# Proteome of the marine flavobacterium Polaribacter sp. KT25b grown on glucose (rows 1–425 of 2553)

Polaribacter is a genus of marine flavobacteria (phylum Bacteroidetes) that becomes abundant in North Sea bacterioplankton during spring algal blooms, where its members break down algal polysaccharides such as laminarin. Here the cultured strain KT25b was grown in synthetic seawater medium with glucose as its only carbon source and harvested in mid-exponential phase. Whole cells were digested without any cell sorting, and the peptides were fractionated before label-free measurement. The result serves as a high-biomass reference for a workflow that sorts small numbers of labelled bacteria from seawater.

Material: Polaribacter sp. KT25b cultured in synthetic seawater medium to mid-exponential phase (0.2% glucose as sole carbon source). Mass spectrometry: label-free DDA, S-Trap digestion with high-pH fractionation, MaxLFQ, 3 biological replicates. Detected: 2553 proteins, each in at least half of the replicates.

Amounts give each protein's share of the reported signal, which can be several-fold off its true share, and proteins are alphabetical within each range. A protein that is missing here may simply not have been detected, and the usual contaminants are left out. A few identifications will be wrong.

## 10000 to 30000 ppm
gene	description
eno	Enolase
mdh	Malate dehydrogenase
pgk	Phosphoglycerate kinase
SAMN05216503_0285	Fructose-bisphosphate aldolase
SAMN05216503_0824	HmuY protein
SAMN05216503_2566	Glutamine synthetase
SAMN05216503_2741	Cold-shock DNA-binding protein family
SAMN05216503_2849	Biopolymer transport protein ExbB
SAMN05216503_2956	Iron complex outermembrane recepter protein
tuf	Elongation factor Tu

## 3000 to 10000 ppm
gene	name
dnaK	Chaperone protein DnaK
fumC	Fumarate hydratase class II
fusA	Elongation factor G
gmd	GDP-mannose 4,6-dehydratase
gpmI	2,3-bisphosphoglycerate-independent phosphoglycerate mutase
pckA	Phosphoenolpyruvate carboxykinase (ATP)
rplM	50S ribosomal protein L13
rplP	50S ribosomal protein L16
rplS	50S ribosomal protein L19
rplY	50S ribosomal protein L25
rpoC	DNA-directed RNA polymerase subunit beta'
rpsB	30S ribosomal protein S2
rpsC	30S ribosomal protein S3
rpsD	30S ribosomal protein S4
rpsG	30S ribosomal protein S7
rpsH	30S ribosomal protein S8
SAMN05216503_0113	Superoxide dismutase
SAMN05216503_0139	Ketol-acid reductoisomerase
SAMN05216503_0168	Chemotaxis protein MotB
SAMN05216503_0304	Outer membrane receptor proteins, mostly Fe transport
SAMN05216503_0316	Protein involved in gliding motility GldL
SAMN05216503_0364	Phosphoadenylylsulfate reductase (Thioredoxin)
SAMN05216503_0366	ATP-sulfurylase large subunit
SAMN05216503_0367	Sulfite reductase (Ferredoxin)
SAMN05216503_0370	Ferredoxin--NADP reductase
SAMN05216503_0662	Uncharacterized protein
SAMN05216503_0663	Starch-binding associating with outer membrane
SAMN05216503_0664	TonB-linked outer membrane protein, SusC/RagA family
SAMN05216503_0821	Ankyrin repeat
SAMN05216503_0892	Uncharacterized protein
SAMN05216503_1010	2,3,4,5-tetrahydropyridine-2-carboxylate N-succinyltransferase
SAMN05216503_1019	Phosphoglucomutase
SAMN05216503_1118	Peptidase_M1 domain-containing protein
SAMN05216503_1146	Phosphoenolpyruvate carboxylase
SAMN05216503_1779	Transketolase
SAMN05216503_1910	Glyceraldehyde-3-phosphate dehydrogenase
SAMN05216503_2084	Isocitrate dehydrogenase
SAMN05216503_2116	30S ribosomal protein S1
SAMN05216503_2250	Tetratricopeptide repeat-containing protein
SAMN05216503_2363	Peroxiredoxin (Alkyl hydroperoxide reductase subunit C)
SAMN05216503_2509	UDP-glucose 6-dehydrogenase
SAMN05216503_2627	Uncharacterized protein
SAMN05216503_2869	OmpA-OmpF porin, OOP family
SAMN05216503_3014	Uncharacterized protein
SAMN05216503_3135	Uncharacterized protein
SAMN05216503_3136	Outer membrane receptor for Fe3+-dicitrate
SAMN05216503_3335	Putative auto-transporter adhesin, head GIN domain
SAMN05216503_3441	Pyruvate kinase
tpiA	Triosephosphate isomerase

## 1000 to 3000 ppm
symbol	name
ahcY	Adenosylhomocysteinase
argC	N-acetyl-gamma-glutamyl-phosphate reductase
argH	Argininosuccinate lyase
atpA	ATP synthase subunit alpha
atpD	ATP synthase subunit beta
dapA	4-hydroxy-tetrahydrodipicolinate synthase
fbp	Fructose-1,6-bisphosphatase class 1
fcl	GDP-L-fucose synthase
glyA	Serine hydroxymethyltransferase
groL	60 kDa chaperonin
gyrA	DNA gyrase subunit A
hisG	ATP phosphoribosyltransferase
ilvD	Dihydroxy-acid dehydratase
nusA	Transcription termination/antitermination protein NusA
pdhA	Pyruvate dehydrogenase E1 component subunit alpha
pfkA	ATP-dependent 6-phosphofructokinase
pgi	Glucose-6-phosphate isomerase
pnp	Polyribonucleotide nucleotidyltransferase
ppa	Inorganic pyrophosphatase
proA	Gamma-glutamyl phosphate reductase
purA	Adenylosuccinate synthetase
purH	Bifunctional purine biosynthesis protein PurH
rplA	50S ribosomal protein L1
rplB	50S ribosomal protein L2
rplC	50S ribosomal protein L3
rplE	50S ribosomal protein L5
rplF	50S ribosomal protein L6
rplI	50S ribosomal protein L9
rplJ	50S ribosomal protein L10
rplK	50S ribosomal protein L11
rplN	50S ribosomal protein L14
rplQ	50S ribosomal protein L17
rplV	50S ribosomal protein L22
rpoA	DNA-directed RNA polymerase subunit alpha
rpoB	DNA-directed RNA polymerase subunit beta
rpsE	30S ribosomal protein S5
rpsF	30S ribosomal protein S6
rpsI	30S ribosomal protein S9
rpsK	30S ribosomal protein S11
rpsL	30S ribosomal protein S12
rpsM	30S ribosomal protein S13
SAMN05216503_0050	Phosphoribosyl pyrophosphate synthase
SAMN05216503_0111	Sugar or nucleoside kinase, ribokinase family
SAMN05216503_0116	Aspartokinase
SAMN05216503_0132	Aspartokinase
SAMN05216503_0141	Glyceraldehyde-3-phosphate dehydrogenase (NADP+)
SAMN05216503_0201	Listeria/Bacterioides repeat-containing protein/Por secretion system C-terminal sorting domain-containing protein
SAMN05216503_0270	Trigger factor
SAMN05216503_0275	NH(3)-dependent NAD(+) synthetase
SAMN05216503_0291	Long-chain fatty acid transport protein
SAMN05216503_0305	Heavy-metal-associated domain-containing protein
SAMN05216503_0317	Protein involved in gliding motility GldM
SAMN05216503_0329	Carbonic anhydrase or acetyltransferase, isoleucine patch superfamily
SAMN05216503_0357	O-acetylhomoserine sulfhydrylase
SAMN05216503_0365	ATP-sulfurylase small subunit
SAMN05216503_0374	Cysteine synthase
SAMN05216503_0394	3-deoxy-D-arabinoheptulosonate-7-phosphate synthase
SAMN05216503_0400	YceI-like domain-containing protein
SAMN05216503_0442	L-glutamate gamma-semialdehyde dehydrogenase
SAMN05216503_0554	Pyruvate dehydrogenase E1 component subunit beta
SAMN05216503_0700	Citrate synthase
SAMN05216503_0741	D-3-phosphoglycerate dehydrogenase
SAMN05216503_0769	Uncharacterized protein
SAMN05216503_0822	Uncharacterized protein
SAMN05216503_0841	Molecular chaperone HtpG
SAMN05216503_0860	Uncharacterized protein
SAMN05216503_0894	Acetyltransferase component of pyruvate dehydrogenase complex
SAMN05216503_1079	Uncharacterized protein
SAMN05216503_1096	Pentapeptide repeat-containing protein
SAMN05216503_1098	Putative auto-transporter adhesin, head GIN domain
SAMN05216503_1137	Peptidyl-prolyl cis-trans isomerase
SAMN05216503_1148	Peptidase family M28
SAMN05216503_1198	N-succinyl-L-ornithine transcarbamylase
SAMN05216503_1205	Citrulline--aspartate ligase
SAMN05216503_1367	Transketolase
SAMN05216503_1401	Tetracycline resistance protein TetQ
SAMN05216503_1533	Outer membrane protein beta-barrel domain-containing protein
SAMN05216503_1577	Transcriptional regulator, AsnC family
SAMN05216503_1664	Aconitate hydratase A
SAMN05216503_1697	2-keto-4-pentenoate hydratase/2-oxohepta-3-ene-1,7-dioic acid hydratase (Catechol pathway)
SAMN05216503_1761	2-dehydro-3-deoxyphosphogluconate aldolase / (4S)-4-hydroxy-2-oxoglutarate aldolase
SAMN05216503_1763	2-dehydro-3-deoxygluconokinase
SAMN05216503_1859	Putative iron-regulated protein
SAMN05216503_1865	Phosphate-selective porin O and P
SAMN05216503_1941	Uncharacterized protein
SAMN05216503_2040	Peptidyl-prolyl cis-trans isomerase
SAMN05216503_2102	Dihydrolipoyl dehydrogenase
SAMN05216503_2127	Carbamoyl-phosphate synthase (glutamine-hydrolyzing)
SAMN05216503_2142	Enoyl-[acyl-carrier-protein] reductase
SAMN05216503_2154	Putative aminopeptidase FrvX
SAMN05216503_2180	Uncharacterized protein
SAMN05216503_2188	Beta sliding clamp
SAMN05216503_2332	Dipeptidase D
SAMN05216503_2484	Long-chain fatty acid transport protein
SAMN05216503_2486	Protein involved in gliding motility GldJ
SAMN05216503_2488	BadF-type ATPase
SAMN05216503_2513	Glycerol-3-phosphate cytidylyltransferase
SAMN05216503_2549	Bacterial translation initiation factor 3 (BIF-3)
SAMN05216503_2558	Alpha-glucosidase
SAMN05216503_2623	Peptidylprolyl isomerase/peptidyl-prolyl cis-trans isomerase D
SAMN05216503_2643	Uncharacterized iron-regulated protein
SAMN05216503_2666	Acetylornithine deacetylase/Succinyl-diaminopimelate desuccinylase
SAMN05216503_2692	Aminotransferase
SAMN05216503_2713	dTDP-4-amino-4,6-dideoxygalactose transaminase
SAMN05216503_2714	UDP-glucose 4-epimerase
SAMN05216503_2740	Ribonucleoside-diphosphate reductase
SAMN05216503_2834	3-oxoacyl-[acyl-carrier protein] reductase
SAMN05216503_2843	Periplasmic chaperone for outer membrane proteins Skp
SAMN05216503_2847	Biopolymer transport protein ExbD
SAMN05216503_2918	CarboxypepD_reg-like domain-containing protein
SAMN05216503_2970	Uncharacterized protein
SAMN05216503_2988	Formate C-acetyltransferase
SAMN05216503_2995	Subtilase family protein
SAMN05216503_3027	Dihydrolipoyl dehydrogenase
SAMN05216503_3036	Phosphoenolpyruvate carboxylase
SAMN05216503_3096	Predicted Zn-dependent peptidase
SAMN05216503_3097	Predicted Zn-dependent peptidase
SAMN05216503_3124	Enoyl-CoA hydratase
SAMN05216503_3177	UDP-glucuronate decarboxylase
SAMN05216503_3178	UDP-glucose 6-dehydrogenase
SAMN05216503_3295	Glutamate dehydrogenase
SAMN05216503_3417	Xaa-Pro aminopeptidase
SAMN05216503_3425	Succinate dehydrogenase / fumarate reductase cytochrome b subunit
SAMN05216503_3473	Alanine-glyoxylate aminotransferase apoenzyme
SAMN05216503_3485	MoxR-like ATPase
secD	Multifunctional fusion protein
sucC	Succinate--CoA ligase
sucD	Succinate--CoA ligase
tal	Probable transaldolase
tsf	Elongation factor Ts

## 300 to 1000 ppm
gene	protein name
ackA	Acetate kinase
ade	Adenine deaminase
adk	Adenylate kinase
argS	Arginine--tRNA ligase
aroC	Chorismate synthase
asnS	Asparagine--tRNA ligase
aspS	Aspartate--tRNA ligase
atpB	ATP synthase subunit a
atpG	ATP synthase gamma chain
clpX	ATP-dependent Clp protease ATP-binding subunit ClpX
efp	Elongation factor P
fabH	3-oxoacyl-[acyl-carrier-protein] synthase 3
fabV	Enoyl-[acyl-carrier-protein] reductase
ffh	Signal recognition particle protein
folD	Bifunctional protein FolD
frr	Ribosome-recycling factor
ftsA	Cell division protein FtsA
gatB	Multifunctional fusion protein
gcvH	Glycine cleavage system H protein
gcvP	Glycine dehydrogenase (decarboxylating)
gcvT	Aminomethyltransferase
glgB	1,4-alpha-glucan branching enzyme GlgB
glgE	Alpha-1,4-glucan:maltose-1-phosphate maltosyltransferase
glmS	Glutamine--fructose-6-phosphate aminotransferase [isomerizing]
glyQS	Glycine--tRNA ligase
greA	Transcription elongation factor GreA
guaA	GMP synthase [glutamine-hydrolyzing]
guaB	Inosine-5'-monophosphate dehydrogenase
gyrB	DNA gyrase subunit B
hemL	Glutamate-1-semialdehyde 2,1-aminomutase
hisB	Histidine biosynthesis bifunctional protein HisB
hisS	Histidine--tRNA ligase
hppA	Putative K(+)-stimulated pyrophosphate-energized sodium pump
ileS	Isoleucine--tRNA ligase
infA	Translation initiation factor IF-1
infB	Translation initiation factor IF-2
leuB	3-isopropylmalate dehydrogenase
lon	Lon protease
lpxC	Multifunctional fusion protein
lysA	Diaminopimelate decarboxylase
lysS	Lysine--tRNA ligase
map	Methionine aminopeptidase
metG	Methionine--tRNA ligase
metK	S-adenosylmethionine synthase
metZ	O-succinylhomoserine sulfhydrylase
murA	UDP-N-acetylglucosamine 1-carboxyvinyltransferase
nqrF	Na(+)-translocating NADH-quinone reductase subunit F
nusG	Transcription termination/antitermination protein NusG
pepT	Peptidase T
pheT	Phenylalanine--tRNA ligase beta subunit
purC	Phosphoribosylaminoimidazole-succinocarboxamide synthase
purL	Phosphoribosylformylglycinamidine synthase
pyrE	Orotate phosphoribosyltransferase
pyrG	CTP synthase
pyrH	Uridylate kinase
queA	S-adenosylmethionine:tRNA ribosyltransferase-isomerase
recA	Protein RecA
rho	Transcription termination factor Rho
rny	Ribonuclease Y
rplD	50S ribosomal protein L4
rplO	50S ribosomal protein L15
rplT	50S ribosomal protein L20
rplU	50S ribosomal protein L21
rpmB	50S ribosomal protein L28
rpsJ	30S ribosomal protein S10
rpsN	30S ribosomal protein S14
rpsR	30S ribosomal protein S18
SAMN05216503_0002	Arylsulfatase A
SAMN05216503_0053	Oxoglutarate dehydrogenase (succinyl-transferring)
SAMN05216503_0055	Dihydrolipoyllysine-residue succinyltransferase component of 2-oxoglutarate dehydrogenase complex
SAMN05216503_0060	Putative redox protein
SAMN05216503_0106	Uncharacterized protein
SAMN05216503_0130	Threonine synthase
SAMN05216503_0137	Acetolactate synthase
SAMN05216503_0138	Acetolactate synthase
SAMN05216503_0150	DinB superfamily protein
SAMN05216503_0156	Uncharacterized protein
SAMN05216503_0177	Rhodanese-like domain-containing protein
SAMN05216503_0185	LemA protein
SAMN05216503_0188	Uncharacterized protein
SAMN05216503_0315	Protein involved in gliding motility GldK
SAMN05216503_0318	Protein involved in gliding motility GldN
SAMN05216503_0334	3-hydroxyisobutyrate dehydrogenase
SAMN05216503_0354	Uncharacterized protein
SAMN05216503_0373	Serine O-acetyltransferase
SAMN05216503_0377	Methionine synthase
SAMN05216503_0381	Thioredoxin
SAMN05216503_0389	Galactose-1-phosphate uridylyltransferase
SAMN05216503_0403	DUF3857 domain-containing protein
SAMN05216503_0417	RNA polymerase primary sigma factor
SAMN05216503_0538	Cytidyltransferase-like domain-containing protein
SAMN05216503_0557	Electron transfer flavoprotein alpha subunit apoprotein
SAMN05216503_0571	Uncharacterized protein
SAMN05216503_0598	Uncharacterized protein
SAMN05216503_0603	Aspartyl/glutamyl-tRNA(Asn/Gln) amidotransferase subunit A
SAMN05216503_0616	Peptidyl-prolyl cis-trans isomerase
SAMN05216503_0621	Uncharacterized protein
SAMN05216503_0644	Por secretion system C-terminal sorting domain-containing protein
SAMN05216503_0701	N-Dimethylarginine dimethylaminohydrolase
SAMN05216503_0721	Starch phosphorylase
SAMN05216503_0771	UPF0246 protein SAMN05216503_0771
SAMN05216503_0798	Uncharacterized protein
SAMN05216503_0806	YceI-like domain-containing protein
SAMN05216503_0820	Uncharacterized protein
SAMN05216503_0823	Outer membrane receptor for ferrienterochelin and colicins
SAMN05216503_0853	Outer membrane protein TolC
SAMN05216503_0866	OmpA family protein
SAMN05216503_0868	Phosphohistidine phosphatase
SAMN05216503_0917	Gliding motility-associated C-terminal domain-containing protein
SAMN05216503_1002	Aminotransferase
SAMN05216503_1004	Uncharacterized protein
SAMN05216503_1007	DUF5606 domain-containing protein
SAMN05216503_1021	Uncharacterized protein
SAMN05216503_1067	Carb-bd_dom_fam9 domain-containing protein
SAMN05216503_1083	Protein translocase subunit yajC
SAMN05216503_1087	DNA-binding response regulator, OmpR family, contains REC and winged-helix (WHTH) domain
SAMN05216503_1177	Outer membrane receptor proteins, mostly Fe transport
SAMN05216503_1196	Acetylornithine deacetylase
SAMN05216503_1201	Acetylornithine aminotransferase
SAMN05216503_1224	S1/P1 Nuclease
SAMN05216503_1263	Adenylosuccinate lyase
SAMN05216503_1278	Outer membrane lipoprotein-sorting protein
SAMN05216503_1287	ATPase components of ABC transporters with duplicated ATPase domains
SAMN05216503_1292	Predicted dehydrogenase
SAMN05216503_1329	TonB-linked outer membrane protein, SusC/RagA family
SAMN05216503_1331	Purple acid Phosphatase, N-terminal domain
SAMN05216503_1379	HlyD family secretion protein
SAMN05216503_1398	3-dehydroquinate synthase
SAMN05216503_1440	Uncharacterized conserved protein, DUF2126 family
SAMN05216503_1449	Heterodimeric methylmalonyl-CoA mutase small subunit
SAMN05216503_1450	Heterodimeric methylmalonyl-CoA mutase large subunit
SAMN05216503_1531	Mannitol 2-dehydrogenase
SAMN05216503_1537	Uncharacterized protein
SAMN05216503_1588	Thioredoxin-like
SAMN05216503_1636	Glycine C-acetyltransferase
SAMN05216503_1644	Ornithine--oxo-acid aminotransferase
SAMN05216503_1653	Isopenicillin N synthase
SAMN05216503_1656	Uridine phosphorylase
SAMN05216503_1665	(2R,3S)-2-methylisocitrate dehydratase
SAMN05216503_1766	Fumarylacetoacetase
SAMN05216503_1780	Outer membrane protein beta-barrel domain-containing protein
SAMN05216503_1788	SPFH domain, Band 7 family protein
SAMN05216503_1833	Pimeloyl-ACP methyl ester carboxylesterase
SAMN05216503_1834	Pimeloyl-ACP methyl ester carboxylesterase
SAMN05216503_1866	NAD(P)-dependent dehydrogenase, short-chain alcohol dehydrogenase family
SAMN05216503_1945	Periplasmic chaperone for outer membrane proteins SurA
SAMN05216503_1947	Peptidyl-prolyl cis-trans isomerase SurA
SAMN05216503_2032	Mannose-6-phosphate isomerase
SAMN05216503_2048	3-isopropylmalate dehydratase
SAMN05216503_2049	3-isopropylmalate dehydratase
SAMN05216503_2061	Zinc carboxypeptidase
SAMN05216503_2144	Uncharacterized protein
SAMN05216503_2162	Acetyl-coenzyme A synthetase
SAMN05216503_2182	Uncharacterized protein
SAMN05216503_2187	N-acetylglucosaminyl deacetylase, LmbE family
SAMN05216503_2224	Uncharacterized protein
SAMN05216503_2235	Signal recognition particle subunit FFH/SRP54 (Srp54)
SAMN05216503_2248	Acetyl-CoA C-acetyltransferase
SAMN05216503_2252	ATP-dependent Clp protease ATP-binding subunit ClpC
SAMN05216503_2255	Thiol-disulfide isomerase or thioredoxin
SAMN05216503_2318	Alanine or glycine:cation symporter, AGCS family
SAMN05216503_2324	Cytokinin riboside 5'-monophosphate phosphoribohydrolase
SAMN05216503_2379	Thioredoxin reductase
SAMN05216503_2479	3-oxoacyl-[acyl-carrier-protein] synthase-3
SAMN05216503_2492	Capsular exopolysaccharide family
SAMN05216503_2493	Polysaccharide export outer membrane protein
SAMN05216503_2499	Glycosyltransferase, GT2 family
SAMN05216503_2506	Polysaccharide pyruvyl transferase
SAMN05216503_2521	Glutamate synthase (NADH) small subunit
SAMN05216503_2522	Glutamate synthase (NADH) large subunit
SAMN05216503_2553	Glycogen synthase (ADP-glucose)
SAMN05216503_2554	Glucose-1-phosphate adenylyltransferase
SAMN05216503_2563	Vitamin B12-dependent ribonucleotide reductase
SAMN05216503_2567	DUF4136 domain-containing protein
SAMN05216503_2573	Carboxymethylenebutenolidase
SAMN05216503_2583	Uncharacterized protein
SAMN05216503_2669	OmpA-OmpF porin, OOP family
SAMN05216503_2688	NAD(P)H dehydrogenase (Quinone)
SAMN05216503_2708	Pimeloyl-ACP methyl ester carboxylesterase
SAMN05216503_2715	Uncharacterized protein
SAMN05216503_2720	Zinc metalloprotease
SAMN05216503_2739	Ribonucleoside-diphosphate reductase
SAMN05216503_2753	Protein TonB
SAMN05216503_2758	Small conductance mechanosensitive channel
SAMN05216503_2760	Outer membrane protein
SAMN05216503_2797	Dipeptidyl-peptidase
SAMN05216503_2801	Nucleotide-binding universal stress protein, UspA family
SAMN05216503_2845	Type IX secretion system membrane protein, PorP/SprF family
SAMN05216503_2846	Biopolymer transport protein ExbD
SAMN05216503_2856	Calcium-dependent protein kinase
SAMN05216503_2891	Glucose-1-phosphate thymidylyltransferase
SAMN05216503_2894	Por secretion system C-terminal sorting domain-containing protein
SAMN05216503_2905	Membrane protein involved in the export of O-antigen and teichoic acid
SAMN05216503_2907	Sialic acid synthase
SAMN05216503_2913	Uncharacterized protein
SAMN05216503_2957	Uncharacterized iron-regulated membrane protein
SAMN05216503_2968	Tryptophan--tRNA ligase
SAMN05216503_2972	Exodeoxyribonuclease III
SAMN05216503_2992	Ring-1,2-phenylacetyl-CoA epoxidase subunit PaaE
SAMN05216503_2994	Peptidase family M1
SAMN05216503_2996	Glyoxylase, beta-lactamase superfamily II
SAMN05216503_3004	Glutaminyl-tRNA synthetase
SAMN05216503_3023	Peptidyl-dipeptidase Dcp
SAMN05216503_3053	Glyoxylase, beta-lactamase superfamily II
SAMN05216503_3063	Quinol:cytochrome c oxidoreductase pentaheme cytochrome subunit
SAMN05216503_3101	Uncharacterized protein
SAMN05216503_3128	Nucleotide-binding universal stress protein, UspA family
SAMN05216503_3132	Acyl-[acyl-carrier-protein] desaturase
SAMN05216503_3146	Iron-sulfur cluster carrier protein
SAMN05216503_3169	Uncharacterized protein, HAD superfamily
SAMN05216503_3183	Biotin carboxylase
SAMN05216503_3188	4-hydroxythreonine-4-phosphate dehydrogenase
SAMN05216503_3189	Riboflavin synthase alpha chain
SAMN05216503_3287	Uroporphyrinogen-III synthase
SAMN05216503_3329	Ribose 5-phosphate isomerase B
SAMN05216503_3378	Seryl-tRNA synthetase
SAMN05216503_3381	Outer membrane receptor proteins, mostly Fe transport
SAMN05216503_3382	Uncharacterized protein
SAMN05216503_3383	Cysteine desulfurase
SAMN05216503_3386	Iron-regulated ABC transporter permease protein SufD
SAMN05216503_3390	Iron-sulfur cluster assembly protein
SAMN05216503_3426	Succinate dehydrogenase subunit A
SAMN05216503_3427	Succinate dehydrogenase / fumarate reductase iron-sulfur subunit
SAMN05216503_3438	3-oxoacyl-[acyl-carrier-protein] synthase 2
SAMN05216503_3457	AhpC/TSA family protein
SAMN05216503_3536	Uncharacterized protein
secA	Protein translocase subunit SecA
secY	Protein translocase subunit SecY
serC	Phosphoserine aminotransferase
thrB	Homoserine kinase
thrS	Threonine--tRNA ligase
topA	DNA topoisomerase 1
trpB	Tryptophan synthase beta chain
tyrS	Tyrosine--tRNA ligase
valS	Valine--tRNA ligase
yidC	Membrane protein insertase YidC

Translation elongation factors and the glycolytic enzymes enolase, phosphoglycerate kinase, fructose-bisphosphate aldolase, glyceraldehyde-3-phosphate dehydrogenase, triosephosphate isomerase and pyruvate kinase are among the most abundant proteins, as expected for cells growing on glucose. The top of the list also holds TonB-dependent iron-uptake machinery: outer membrane iron receptors, HmuY and ExbB. A SusC/RagA-family transporter with its neighbouring starch-binding outer-membrane protein, typical parts of Bacteroidetes polysaccharide utilization loci, is also prominent even without a polysaccharide in the medium.